**Oryctolagus cuniculus ADHFE1 (Alcohol dehydrogenase iron-containing protein 1) [G1SUY8]**

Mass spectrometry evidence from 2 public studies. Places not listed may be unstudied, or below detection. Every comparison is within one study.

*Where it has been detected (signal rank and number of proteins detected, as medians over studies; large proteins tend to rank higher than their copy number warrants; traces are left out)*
  heart left ventricle  no. 720 of 4300 (1 study)
  liver (Oryctolagus cuniculus with Rabbit haemorrhagic disease virus)  no. 490 of 1200 (1 study)
  liver  no. 520 of 1100 (1 study)